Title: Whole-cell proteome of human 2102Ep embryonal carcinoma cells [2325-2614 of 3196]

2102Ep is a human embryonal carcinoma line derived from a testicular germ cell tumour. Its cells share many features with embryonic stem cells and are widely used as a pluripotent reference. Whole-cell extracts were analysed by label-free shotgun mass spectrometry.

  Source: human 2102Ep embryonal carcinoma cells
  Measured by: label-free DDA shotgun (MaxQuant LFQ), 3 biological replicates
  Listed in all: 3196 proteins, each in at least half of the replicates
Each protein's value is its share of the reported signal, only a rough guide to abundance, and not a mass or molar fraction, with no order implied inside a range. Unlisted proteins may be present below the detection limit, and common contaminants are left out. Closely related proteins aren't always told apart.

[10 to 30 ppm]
Gene	Protein id
AARSD1	Q9BTE6
ABCF3	Q9NUQ8
ABHD12	Q8N2K0
ACP2	P11117
ADNP	Q9H2P0
ADPRS	Q9NX46
AGA	P20933
AKAP1	Q92667
AKAP17A	Q02040
AKAP8L	Q9ULX6
ALDH16A1	Q8IZ83
ANKFY1	Q9P2R3
ARFGAP1	Q8N6T3
ARHGAP17	Q68EM7
ARHGEF16	Q5VV41
ARHGEF7	Q14155
ARID1A	O14497
ARMCX2	Q7L311
ART4	Q93070
ASCC3	Q8N3C0
ATF7IP	Q6VMQ6
ATG7	O95352
ATP2B1	P20020
ATP6AP2	O75787
ATP6V1D	Q9Y5K8
ATRX	P46100
B2M	P61769
BAG3	O95817
BIRC6	Q9NR09
BPTF	Q12830
BZW2	Q9Y6E2
CCZ1/CCZ1B	P86791
CD151	P48509
CDC73	Q6P1J9
CDIPT	O14735
CDK5RAP3	Q96JB5
CDK7	P50613
CDS2	O95674
CFAP20	Q9Y6A4
CHID1	Q9BWS9
CIAO1	O76071
CISD2	Q8N5K1
CLASP1	Q7Z460
CLPP	Q16740
CLU	P10909
COA7	Q96BR5
COMMD9	Q9P000
COPS7A	Q9UBW8
CORO1A	P31146
CRIP2	P52943
CRNKL1	Q9BZJ0
CRYZL1	O95825
CTNNA2	P26232
CTSK	P43235
CTSZ	Q9UBR2
CWC27	Q6UX04
CXADR	P78310
CYB5R1	Q9UHQ9
CYB5R2	Q6BCY4
CYP51A1	Q16850
DBT	P11182
DCP1B	Q8IZD4
DCTN4	Q9UJW0
DDX3Y	O15523
DDX55	Q8NHQ9
DDX56	Q9NY93
DHX16	O60231
DHX37	Q8IY37
DIS3	Q9Y2L1
DNAAF5	Q86Y56
DNAJA3	Q96EY1
DNAJC13	O75165
DNAJC3	Q13217
DOCK6	Q96HP0
DPF2	Q92785
DPP7	Q9UHL4
EARS2	Q5JPH6
EDC3	Q96F86
EEF1A2	Q05639
EIF2B2	P49770
EIF2B3	Q9NR50
EP300/CREBBP	Q09472
EPB41L5	Q9HCM4
EPN1	Q9Y6I3
EXOSC9	Q06265
FAF1	Q9UNN5
FAP	Q12884
FHL2	Q14192
FKBP9	O95302
FNBP1L	Q5T0N5
FXR2	P51116
G6PC3	Q9BUM1
GABARAPL2/GABARAPL1	P60520
GADD45GIP1	Q8TAE8
GALK1	P51570
GALM	Q96C23
GCLC	P48506
GFUS	Q13630
GINS2	Q9Y248
GINS3	Q9BRX5
GLTP	Q9NZD2
GMPPA	Q96IJ6
GNA13	Q14344
GNL2	Q13823
GTF2B	Q00403
GTF2F1	P35269
HEBP2	Q9Y5Z4
HERC4	Q5GLZ8
HERC5	Q9UII4
HEXIM1	O94992
HMGN1	P05114
HSPA13	P48723
HSPA2	P54652
IFT27	Q9BW83
IGBP1	P78318
IMP3	Q9NV31
IPO8	O15397
IREB2	P48200
IRF3	Q14653
ITGA3	P26006
ITM2B	Q9Y287
ITPK1	Q13572
ITPR2	Q14571
JMJD6	Q6NYC1
KCTD12	Q96CX2
KDSR	Q06136
KGD4	P82909
KIAA2013	Q8IYS2
KIF20B	Q96Q89
KIF4A/KIF4B	O95239
KIF5C/KIF5A	O60282
KRAS	P01116
LAMB2	P55268
LANCL1	O43813
LEMD2	Q8NC56
LIPA	P38571
LPP	Q93052
LRRFIP2	Q9Y608
MAD2L2	Q9UI95
METTL13	Q8N6R0
MPI	P34949
MRPL10	Q7Z7H8
MRPL15	Q9P015
MRPL17	Q9NRX2
MRPL2	Q5T653
MRPL23	Q16540
MRPL39	Q9NYK5
MRPL40	Q9NQ50
MRPL43	Q8N983
MRPL48	Q96GC5
MRPS17	Q9Y2R5
MRPS2	Q9Y399
MRPS27	Q92552
MRPS34	P82930
MRPS9	P82933
MRS2	Q9HD23
MT-CO1	P00395
MTA1	Q13330
MTA2	O94776
MTOR	P42345
MYL9	P24844
NAGLU	P54802
NAPG	Q99747
NCEH1	Q6PIU2
NDUFB5	O43674
NDUFS4	O43181
NDUFS6	O75380
NDUFS8	O00217
NELFA	Q9H3P2
NEU1	Q99519
NIBAN1	Q9BZQ8
NLE1	Q9NVX2
NMD3	Q96D46
NOP16	Q9Y3C1
NRK	Q7Z2Y5
NT5C2	P49902
NUBP1	P53384
NUCB2	P80303
NUDT2	P50583
NXN	Q6DKJ4
ORC2	Q13416
PAPOLA/PAPOLB	P51003
PAPSS2	O95340
PDIA5	Q14554
PDS5B	Q9NTI5
PDXDC1	Q6P996
PEF1	Q9UBV8
PHF6	Q8IWS0
PIH1D1	Q9NWS0
PKP2	Q99959
PLCB3	Q01970
PLK1	P53350
PMM2	O15305
PMVK	Q15126
POFUT2	Q9Y2G5
POLD2	P49005
POLR1E	E7EX70
POLR1G	O15446
POLR2C	P19387
POLR2D	O15514
POLR2G	P62487
POLRMT	O00411
PON2	Q15165
PPIL3	Q9H2H8
PPL	O60437
PPP2R5E	Q16537
PPP4C	P60510
PPWD1	Q96BP3
PRKAA1	Q13131
PRKACB	P22694
PRKRA	O75569
PROCR	Q9UNN8
PRXL2A	Q9BRX8
PTPN2	P17706
PTPN6	P29350
PTRHD1	Q6GMV3
PUDP	Q08623
PURB	Q96QR8
PUS7	Q96PZ0
PXDN	Q92626
PYCR2	Q96C36
QTRT2	Q9H974
RAB34	Q9BZG1
RAB5A	P20339
RAB5B	P61020
RABGGTA	Q92696
RAD50	Q92878
RAP2C/RAP2A	Q9Y3L5
RBM26	Q5T8P6
RBM47	A0AV96
REEP6	Q96HR9
RELCH	Q9P260
RMDN3	Q96TC7
RP2	O75695
RPAP3	Q9H6T3
RPUSD2	Q8IZ73
S100A16	Q96FQ6
SBNO1	A3KN83
SCYL1	Q96KG9
SDF2	Q99470
SEC16A	O15027
SEC24B	O95487
SEC62	Q99442
SH3BP1	Q9Y3L3
SLC25A20	O43772
SLC7A3	Q8WY07
SMAP1	Q8IYB5
SMARCC2	Q8TAQ2
SMNDC1	O75940
SNX9	Q9Y5X1
SRPK1	Q96SB4
SSU72	Q9NP77
STAT2	P52630
STUB1	Q9UNE7
STXBP2	Q15833
SUZ12	Q15022
SYNJ2BP	P57105
TAP2	Q03519
TELO2	Q9Y4R8
TFB2M	Q9H5Q4
THOC1	Q96FV9
THUMPD3	Q9BV44
TK1	P04183
TMED4	Q7Z7H5
TMEM214	Q6NUQ4
TMEM97	Q5BJF2
TNPO2	O14787
TOMM7	Q9P0U1
TOR1AIP2	Q8NFQ8
TP53RK	Q96S44
TPRKB	Q9Y3C4
TRIP12	Q14669
TTC9C	Q8N5M4
TTYH3	Q9C0H2
UBA5	Q9GZZ9
UBE2H	P62256
UBE2V2	Q15819
UBE4B	O95155
UBQLN4	Q9NRR5
UBR5	O95071
UBXN4	Q92575
UNG	P13051
URM1	Q9BTM9
USP15	Q9Y4E8
VAC14	Q08AM6
WASL	O00401
WDR74	Q6RFH5
WNT5B	Q9H1J7
XRCC1	P18887
ZC3H18	Q86VM9